## ELF1, Transcription elongation factor 1, Saccharomyces cerevisiae

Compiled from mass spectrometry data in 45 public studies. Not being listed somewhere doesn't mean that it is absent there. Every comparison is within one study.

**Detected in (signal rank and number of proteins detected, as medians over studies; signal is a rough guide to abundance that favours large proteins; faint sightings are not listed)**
* cultured cells: #1700 of 3600 (38 studies, middle half 1200 to 2100)
* colonies: #1500 of 2500 (1 study)

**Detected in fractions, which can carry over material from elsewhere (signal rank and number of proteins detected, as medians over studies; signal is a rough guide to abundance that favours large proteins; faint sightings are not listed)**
* cultured cells, chromatin: #910 of 4000 (1 study)
* cultured cells, nucleus: #940 of 3300 (1 study)

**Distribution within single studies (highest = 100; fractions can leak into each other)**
* fractions of cultured cells: ER membranes, Rtn1 immunoisolation 100, whole 59, crude membranes 56, carbonate-washed membranes 21
* fractions of cultured cells: 50 kDa filter retentate 100, 30 kDa filter retentate 94, 100 kDa filter retentate 39

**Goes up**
* nitrogen limitation (C/N 30) vs carbon limitation — Saccharomyces cerevisiae chemostat cultures at dilution rate 0.2 per hour — 1.8-fold (n=2)
* nitrogen limitation (C/N 50) vs carbon limitation — Saccharomyces cerevisiae chemostat cultures at dilution rate 0.2 per hour — 2.4-fold (n=2)
* nitrogen limitation (C/N 115) vs carbon limitation — Saccharomyces cerevisiae chemostat cultures at dilution rate 0.2 per hour — 2.4-fold (n=2)

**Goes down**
* Zeocin vs untreated, in wild-type cells — chromatin fraction of alpha-factor G1-arrested Saccharomyces cerevisiae cells — 2.4-fold (n=3)

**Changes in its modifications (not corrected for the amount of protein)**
* S117 phosphorylation (P36053): nitrogen starvation vs exponential growth, wild type — Saccharomyces cerevisiae wild-type cells grown in synthetic dextrose complete medium — 3.7-fold lower (n=6)
* S117 phosphorylation (P36053): starvation vs exponential growth — Saccharomyces cerevisiae BY4741 cells — 2.9-fold lower (n=2)
* S124 phosphorylation (P36053): starvation vs exponential growth — Saccharomyces cerevisiae BY4741 cells — 3-fold lower (n=2)
* S142 phosphorylation (P36053): 8 days of starvation vs exponential growth, both untreated — Saccharomyces cerevisiae cells grown in SD medium — 2.1-fold lower (n=3)